Title: UGT75C1 (UDP-glycosyltransferase 75C1) in Arabidopsis thaliana

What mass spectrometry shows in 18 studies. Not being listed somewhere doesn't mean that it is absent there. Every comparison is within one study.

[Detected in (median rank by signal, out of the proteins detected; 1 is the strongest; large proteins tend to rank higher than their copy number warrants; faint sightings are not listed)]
* leaf  no. 980 of 2500 (3 studies, 680 to 1200)
* seedling  no. 2700 of 5800 (5 studies, 1600 to 4400)
* whole plant  no. 4100 of 6300 (3 studies, 2400 to 6700)

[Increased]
* 24 h high light vs control light, UPP amiRNA knockdown — leaves of five-week-old Arabidopsis thaliana plants — 5.6x (n=3)
* 72 h white light vs 0 h (etiolated) — whole seedlings of Arabidopsis thaliana Col-0 grown 3 days in the dark — 40x (n=3)
* 96 h white light vs 0 h (etiolated) — whole seedlings of Arabidopsis thaliana Col-0 grown 3 days in the dark — 76x (n=3)
* bpg2 mutant with heterozygous uS10c deletion vs wild type — 3-day-old Arabidopsis thaliana seedlings — 3.6x (n=3)
* 150 mM NaCl for 2 days vs untreated, in Col-0 — seedlings of Arabidopsis thaliana Col-0 — 4.3x (n=3)
* 150 mM NaCl for 2 days vs untreated, in bes1-D — seedlings of Arabidopsis thaliana bes1-D mutant — 4.6x (n=3)
* snap33-1 mutant vs wild type — 12-day-old Arabidopsis thaliana seedlings — 6.6x (n=3)
* ctu2 mutant vs wild type — shoots of 15-day-old Arabidopsis thaliana seedlings — 2.2x (n=6)
* proUBQ10::sfGFP-MfnG (OMY-producing) vs wild type — shoots of 14-day-old Arabidopsis thaliana seedlings grown on MS Gelzan plates — 3.6x (n=3)
* nitrogen starvation vs control with nitrogen, in atg5 knockout — Arabidopsis thaliana plants — 5.5x (n=4)
* nitrogen starvation vs control with nitrogen, in atg7 knockout — Arabidopsis thaliana plants — 6.1x (n=4)
* nitrogen starvation vs control with nitrogen, in atg8 nine-gene mutant — Arabidopsis thaliana plants — 5.1x (n=4)

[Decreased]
* 48 h phosphate resupply vs continued phosphate starvation — shoots of Arabidopsis thaliana seedlings — 3x (n=4)